# Glutamine synthetase cytosolic isozyme 1-1 (GLN1-1), Oryza sativa

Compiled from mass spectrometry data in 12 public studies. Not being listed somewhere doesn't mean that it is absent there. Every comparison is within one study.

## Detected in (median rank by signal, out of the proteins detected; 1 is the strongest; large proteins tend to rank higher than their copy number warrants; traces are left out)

- leaf (Oryza sativa with Magnaporthe oryzae): #64 of 2300 (1 study)
- shoot: #120 of 4300 (1 study)
- shoot (Oryza sativa with Rhizoctonia solani): #120 of 4300 (1 study)
- seedling: #180 of 4200 (1 study)
- anther: #140 of 1700 (1 study)
- leaf: #290 of 4500 (8 studies, middle half 160 to 390)
- leaf (Oryza sativa with Schizotetranychus oryzae): #190 of 510 (1 study)
- cultured cells: #720 of 1900 (1 study)
- seed: #1400 of 6000 (1 study)

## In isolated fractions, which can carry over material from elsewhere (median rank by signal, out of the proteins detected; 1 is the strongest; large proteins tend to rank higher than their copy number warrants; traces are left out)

- shoot, extracellular vesicles (Oryza sativa with Rhizoctonia solani): #210 of 3300 (1 study)
- shoot, extracellular vesicles: #250 of 3900 (1 study)

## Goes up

- Schizotetranychus oryzae infestation vs control, in leaves of greenhouse-grown Oryza sativa cv. Nipponbare plants: 1.6x (n=3)

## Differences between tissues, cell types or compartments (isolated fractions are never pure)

- seed vs leaf, in Oryza sativa: 7.4x lower (n=3)